# Whole-cell proteome of human HCT116 colon cancer cells with intact NQO2 [1-274 of 4398]

HCT116 is a human colorectal carcinoma cell line widely used as an epithelial cancer model. These cells are the NQO2-intact control line from a study that knocked out quinone reductase 2 (NQO2, also called QR2) with CRISPR. NQO2 is a flavoenzyme related to the detoxifying quinone reductase NQO1, but it relies on a different electron donor, so its cellular role is poorly understood. Whole-cell lysates of the control cells were digested and measured by label-free LC-MS/MS.

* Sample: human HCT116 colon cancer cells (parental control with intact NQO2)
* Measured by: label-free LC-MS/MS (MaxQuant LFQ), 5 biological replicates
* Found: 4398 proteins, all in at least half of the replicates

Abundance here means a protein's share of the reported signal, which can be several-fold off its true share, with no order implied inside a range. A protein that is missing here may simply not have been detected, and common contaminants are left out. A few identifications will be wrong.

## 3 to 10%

| gene | description |
| --- | --- |
| ACTG1 | Actin, cytoplasmic 2 |

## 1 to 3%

| gene | protein name |
| --- | --- |
| EEF1A1/EEF1A1P5 | Elongation factor 1-alpha 1 |
| ENO1 | Alpha-enolase |
| EZR | Ezrin |
| HSP90AB1 | Heat shock protein HSP 90-beta |
| HSPD1 | 60 kDa heat shock protein, mitochondrial |
| KRT8 | Keratin, type II cytoskeletal 8 |
| PKM | Pyruvate kinase PKM |
| PLEC | Plectin |

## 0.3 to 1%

| symbol | protein |
| --- | --- |
| ACTN4 | Alpha-actinin-4 |
| AHNAK | Neuroblast differentiation-associated protein AHNAK |
| AKAP12 | A-kinase anchor protein 12 |
| ALDOA | Fructose-bisphosphate aldolase A |
| ANXA1 | Annexin A1 |
| ANXA2/ANXA2P2 | Annexin A2 |
| ATP5F1B | ATP synthase F(1) complex subunit beta, mitochondrial |
| CLTC | Clathrin heavy chain 1 |
| EEF2 | Elongation factor 2 |
| FASN | Fatty acid synthase |
| FLNA | Filamin-A |
| GAPDH | Glyceraldehyde-3-phosphate dehydrogenase |
| H1-2 | Histone H1.2 |
| H2AC14/H2AC12/H2AJ/… | Histone H2A type 1-J |
| H2BC4/H2BC12L/H2BC12/… | Histone H2B type 1-C/E/F/G/I |
| H4C1 | Histone H4 |
| HNRNPA2B1 | Heterogeneous nuclear ribonucleoproteins A2/B1 |
| HNRNPK | Heterogeneous nuclear ribonucleoprotein K |
| HSP90AA1 | Heat shock protein HSP 90-alpha |
| HSP90B1 | Endoplasmin |
| HSPA5 | Endoplasmic reticulum chaperone BiP |
| HSPA8 | Heat shock cognate 71 kDa protein |
| KRT18 | Keratin, type I cytoskeletal 18 |
| KRT19 | Keratin, type I cytoskeletal 19 |
| LDHA | L-lactate dehydrogenase A chain |
| LDHB | L-lactate dehydrogenase B chain |
| LMNA | Prelamin-A/C |
| MYH9 | Myosin-9 |
| NCL | Nucleolin |
| NPM1 | Nucleophosmin |
| P4HB | Protein disulfide-isomerase |
| PFN1 | Profilin-1 |
| PPIA | Peptidyl-prolyl cis-trans isomerase A |
| PRDX1 | Peroxiredoxin-1 |
| PTMA | Prothymosin alpha |
| TKT | Transketolase |
| TPI1 | Triosephosphate isomerase |
| TUBA1B | Tubulin alpha-1B chain |
| TUBB4B | Tubulin beta-4B chain |
| YWHAZ | 14-3-3 protein zeta/delta |

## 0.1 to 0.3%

| gene | description |
| --- | --- |
| ACTA1/ACTC1 | Actin, alpha skeletal muscle |
| ACTBL2 | Beta-actin-like protein 2 |
| AHCY | Adenosylhomocysteinase |
| ANXA3 | Annexin A3 |
| ARHGDIA | Rho GDP-dissociation inhibitor 1 |
| ATP1A1 | Sodium/potassium-transporting ATPase subunit alpha-1 |
| ATP5F1A | ATP synthase F(1) complex subunit alpha, mitochondrial |
| CALM3/CALM2/CALM1 | Calmodulin-3 |
| CALR | Calreticulin |
| CANX | Calnexin |
| CAP1 | Adenylyl cyclase-associated protein 1 |
| CCT2 | T-complex protein 1 subunit beta |
| CCT3 | T-complex protein 1 subunit gamma |
| CCT4 | T-complex protein 1 subunit delta |
| CCT5 | T-complex protein 1 subunit epsilon |
| CCT6A | T-complex protein 1 subunit zeta |
| CCT7 | T-complex protein 1 subunit eta |
| CCT8 | T-complex protein 1 subunit theta |
| CFL1 | Cofilin-1 |
| CKB | Creatine kinase B-type |
| CLIC1 | Chloride intracellular channel protein 1 |
| CPOX | Oxygen-dependent coproporphyrinogen-III oxidase, mitochondrial |
| CSE1L | Exportin-2 |
| DDX21 | Nucleolar RNA helicase 2 |
| DDX39B | Spliceosome RNA helicase DDX39B |
| DDX5 | Probable ATP-dependent RNA helicase DDX5 |
| DHX9 | ATP-dependent RNA helicase A |
| DYNC1H1 | Cytoplasmic dynein 1 heavy chain 1 |
| EEF1A2 | Elongation factor 1-alpha 2 |
| EEF1B2 | Elongation factor 1-beta |
| EEF1D | Elongation factor 1-delta |
| EEF1G | Elongation factor 1-gamma |
| EIF3A | Eukaryotic translation initiation factor 3 subunit A |
| EIF4A1 | Eukaryotic initiation factor 4A-I |
| EIF5A/EIF5AL1 | Eukaryotic translation initiation factor 5A-1 |
| EPRS1 | Bifunctional glutamate/proline--tRNA ligase |
| FABP5 | Fatty acid-binding protein 5 |
| FKBP4 | Peptidyl-prolyl cis-trans isomerase FKBP4 |
| FLNB | Filamin-B |
| FSCN1 | Fascin |
| GANAB | Neutral alpha-glucosidase AB |
| GDI2 | Rab GDP dissociation inhibitor beta |
| GPI | Glucose-6-phosphate isomerase |
| GSTP1 | Glutathione S-transferase P |
| H3C15 | Histone H3.2 |
| HMGB1 | High mobility group protein B1 |
| HNRNPA1/HNRNPA1L2 | Heterogeneous nuclear ribonucleoprotein A1 |
| HNRNPA3 | Heterogeneous nuclear ribonucleoprotein A3 |
| HNRNPC | Heterogeneous nuclear ribonucleoproteins C1/C2 |
| HNRNPD | Heterogeneous nuclear ribonucleoprotein D0 |
| HNRNPH1 | Heterogeneous nuclear ribonucleoprotein H |
| HNRNPL | Heterogeneous nuclear ribonucleoprotein L |
| HNRNPM | Heterogeneous nuclear ribonucleoprotein M |
| HNRNPU | Heterogeneous nuclear ribonucleoprotein U |
| HSPA1B/HSPA1A | Heat shock 70 kDa protein 1B |
| HSPA4 | Heat shock 70 kDa protein 4 |
| HSPA9 | Stress-70 protein, mitochondrial |
| HSPB1 | Heat shock protein beta-1 |
| HSPE1 | 10 kDa heat shock protein, mitochondrial |
| ILF3 | Interleukin enhancer-binding factor 3 |
| IMPDH2 | Inosine-5'-monophosphate dehydrogenase 2 |
| IQGAP1 | Ras GTPase-activating-like protein IQGAP1 |
| KHSRP | Far upstream element-binding protein 2 |
| KPNB1 | Importin subunit beta-1 |
| LGALS1 | Galectin-1 |
| LMNB1 | Lamin-B1 |
| LRPPRC | Leucine-rich PPR motif-containing protein, mitochondrial |
| MAP4 | Microtubule-associated protein 4 |
| MDH2 | Malate dehydrogenase, mitochondrial |
| MTAP | S-methyl-5'-thioadenosine phosphorylase |
| NME2 | Nucleoside diphosphate kinase B |
| NUDC | Nuclear migration protein nudC |
| PA2G4 | Proliferation-associated protein 2G4 |
| PABPC1 | Polyadenylate-binding protein 1 |
| PAICS | Bifunctional phosphoribosylaminoimidazole carboxylase/phosphoribosylaminoimidazole succinocarboxamide synthetase |
| PARP1 | Poly [ADP-ribose] polymerase 1 |
| PCBP1 | Poly(rC)-binding protein 1 |
| PCNA | Proliferating cell nuclear antigen |
| PDIA3 | Protein disulfide-isomerase A3 |
| PDIA4 | Protein disulfide-isomerase A4 |
| PFKP | ATP-dependent 6-phosphofructokinase, platelet type |
| PGAM1 | Phosphoglycerate mutase 1 |
| PGK1 | Phosphoglycerate kinase 1 |
| PHB2 | Prohibitin-2 |
| PLIN3 | Perilipin-3 |
| PPA1 | Inorganic pyrophosphatase |
| PPIB | Peptidyl-prolyl cis-trans isomerase B |
| PRDX2 | Peroxiredoxin-2 |
| PRDX6 | Peroxiredoxin-6 |
| PRKDC | DNA-dependent protein kinase catalytic subunit |
| PTBP1 | Polypyrimidine tract-binding protein 1 |
| RACK1 | Small ribosomal subunit protein RACK1 |
| RAN | GTP-binding nuclear protein Ran |
| RPL10 | Large ribosomal subunit protein uL16 |
| RPL12 | Large ribosomal subunit protein uL11 |
| RPL13 | Large ribosomal subunit protein eL13 |
| RPL3 | Large ribosomal subunit protein uL3 |
| RPL4 | Large ribosomal subunit protein uL4 |
| RPL5 | Large ribosomal subunit protein uL18 |
| RPL6 | Large ribosomal subunit protein eL6 |
| RPL7 | Large ribosomal subunit protein uL30 |
| RPL7A | Large ribosomal subunit protein eL8 |
| RPL8 | Large ribosomal subunit protein uL2 |
| RPLP0/RPLP0P6 | Large ribosomal subunit protein uL10 |
| RPLP1 | Large ribosomal subunit protein P1 |
| RPLP2 | Large ribosomal subunit protein P2 |
| RPS18 | Small ribosomal subunit protein uS13 |
| RPS2 | Small ribosomal subunit protein uS5 |
| RPS27A/UBA52/UBB/… | Ubiquitin-ribosomal protein eS31 fusion protein |
| RPS3 | Small ribosomal subunit protein uS3 |
| RPS3A | Small ribosomal subunit protein eS1 |
| RPS4X | Small ribosomal subunit protein eS4, X isoform |
| RPS7 | Small ribosomal subunit protein eS7 |
| RPS8 | Small ribosomal subunit protein eS8 |
| RPSA | Small ribosomal subunit protein uS2 |
| S100A6 | Protein S100-A6 |
| SERBP1 | SERPINE1 mRNA-binding protein 1 |
| SET | Protein SET |
| SFPQ | Splicing factor, proline- and glutamine-rich |
| SPTAN1 | Spectrin alpha chain, non-erythrocytic 1 |
| SPTBN1 | Spectrin beta chain, non-erythrocytic 1 |
| STIP1 | Stress-induced-phosphoprotein 1 |
| SYNCRIP | Heterogeneous nuclear ribonucleoprotein Q |
| TCP1 | T-complex protein 1 subunit alpha |
| TPM3 | Tropomyosin alpha-3 chain |
| TRIM28 | Transcription intermediary factor 1-beta |
| TUBB | Tubulin beta chain |
| TUFM | Elongation factor Tu, mitochondrial |
| UBA1 | Ubiquitin-like modifier-activating enzyme 1 |
| VARS1 | Valine--tRNA ligase |
| VCL | Vinculin |
| VCP | Transitional endoplasmic reticulum ATPase |
| XRCC5 | X-ray repair cross-complementing protein 5 |
| XRCC6 | X-ray repair cross-complementing protein 6 |
| YBX1 | Y-box-binding protein 1 |
| YWHAB | 14-3-3 protein beta/alpha |
| YWHAE | 14-3-3 protein epsilon |
| YWHAQ | 14-3-3 protein theta |

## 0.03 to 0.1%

| gene | description |
| --- | --- |
| AARS1 | Alanine--tRNA ligase, cytoplasmic |
| ACLY | ATP-citrate synthase |
| AHSA1 | Activator of 90 kDa heat shock protein ATPase homolog 1 |
| ANXA5 | Annexin A5 |
| ARF1/ARF3 | ADP-ribosylation factor 1 |
| ATIC | Bifunctional purine biosynthesis protein ATIC |
| C1QBP | Complement component 1 Q subcomponent-binding protein, mitochondrial |
| CACYBP | Calcyclin-binding protein |
| CAPN1 | Calpain-1 catalytic subunit |
| CTNNA1 | Catenin alpha-1 |
| DDX3X | ATP-dependent RNA helicase DDX3X |
| DSP | Desmoplakin |
| EIF2S3/EIF2S3B | Eukaryotic translation initiation factor 2 subunit 3 |
| EIF3C/EIF3CL | Eukaryotic translation initiation factor 3 subunit C |
| EIF4A3 | Eukaryotic initiation factor 4A-III |
| EIF4G1 | Eukaryotic translation initiation factor 4 gamma 1 |
| EIF4H | Eukaryotic translation initiation factor 4H |
| GARS1 | Glycine--tRNA ligase |
| GART | Trifunctional purine biosynthetic protein adenosine-3 |
| GCN1 | Stalled ribosome sensor GCN1 |
| GOT1 | Aspartate aminotransferase, cytoplasmic |
| HMGA1 | High mobility group protein HMG-I/HMG-Y |
| HMGB2 | High mobility group protein B2 |
| HNRNPR | Heterogeneous nuclear ribonucleoprotein R |
| HSP90AB4P | Putative heat shock protein HSP 90-beta 4 |
| ILF2 | Interleukin enhancer-binding factor 2 |
| IPO5 | Importin-5 |
| JPT1 | Jupiter microtubule associated homolog 1 |
| LMNB2 | Lamin-B2 |
| MATR3 | Matrin-3 |
| MKI67 | Proliferation marker protein Ki-67 |
| MSN | Moesin |
| MYL6 | Myosin light polypeptide 6 |
| MYOF | Myoferlin |
| NONO | Non-POU domain-containing octamer-binding protein |
| NPEPPS | Puromycin-sensitive aminopeptidase |
| NUP160 | Nuclear pore complex protein Nup160 |
| PARK7 | Parkinson disease protein 7 |
| PDCD6IP | Programmed cell death 6-interacting protein |
| PEBP1 | Phosphatidylethanolamine-binding protein 1 |
| PPP2R1A | Serine/threonine-protein phosphatase 2A 65 kDa regulatory subunit A alpha isoform |
| PRDX3 | Thioredoxin-dependent peroxide reductase, mitochondrial |
| PRKCSH | Glucosidase 2 subunit beta |
| PRPF8 | Pre-mRNA-processing-splicing factor 8 |
| PSMC2 | 26S proteasome regulatory subunit 7 |
| PSMD2 | 26S proteasome non-ATPase regulatory subunit 2 |
| RBMX | RNA-binding motif protein, X chromosome |
| RPL10A | Large ribosomal subunit protein uL1 |
| RPL11 | Large ribosomal subunit protein uL5 |
| RPL15 | Large ribosomal subunit protein eL15 |
| RPL18 | Large ribosomal subunit protein eL18 |
| RPL19 | Large ribosomal subunit protein eL19 |
| RPL21 | Large ribosomal subunit protein eL21 |
| RPL23A | Large ribosomal subunit protein uL23 |
| RPL27 | Large ribosomal subunit protein eL27 |
| RPL27A | Large ribosomal subunit protein uL15 |
| RPL28 | Large ribosomal subunit protein eL28 |
| RPL31 | Large ribosomal subunit protein eL31 |
| RPS11 | Small ribosomal subunit protein uS17 |
| RPS13 | Small ribosomal subunit protein uS15 |
| RPS17 | Small ribosomal subunit protein eS17 |
| RPS6 | Small ribosomal subunit protein eS6 |
| RPS9 | Small ribosomal subunit protein uS4 |
| RRBP1 | Ribosome-binding protein 1 |
| RUVBL1 | RuvB-like 1 |
| RUVBL2 | RuvB-like 2 |
| SEPTIN9 | Septin-9 |
| SERPINB1 | Leukocyte elastase inhibitor |
| SF3B1 | Splicing factor 3B subunit 1 |
| SLC25A3 | Solute carrier family 25 member 3 |
| SLC25A6 | ADP/ATP translocase 3 |
| SLC3A2 | Amino acid transporter heavy chain SLC3A2 |
| SNRNP200 | U5 small nuclear ribonucleoprotein 200 kDa helicase |
| SOD1 | Superoxide dismutase [Cu-Zn] |
| ST13/ST13P5 | Hsc70-interacting protein |
| SUPT16H | FACT complex subunit SPT16 |
| TFRC | Transferrin receptor protein 1 |
| TLN1 | Talin-1 |
| TNPO1 | Transportin-1 |
| TOP1 | DNA topoisomerase 1 |
| TPT1 | Translationally-controlled tumor protein |
| TRAP1 | Heat shock protein 75 kDa, mitochondrial |
| TXN | Thioredoxin |
| VDAC1 | Non-selective voltage-gated ion channel VDAC1 |
| VDAC2 | Non-selective voltage-gated ion channel VDAC2 |
| WDR1 | WD repeat-containing protein 1 |
| YWHAG | 14-3-3 protein gamma |

The most abundant proteins are cytoplasmic actin, tubulins, HSP90 and translation elongation factors. The simple-epithelium keratins KRT8, KRT18 and KRT19 also rank high, as expected for a colon carcinoma line. Glycolytic enzymes such as pyruvate kinase PKM, alpha-enolase, GAPDH, aldolase A, triosephosphate isomerase and lactate dehydrogenase A are prominent, consistent with the glycolytic metabolism of cultured cancer cells.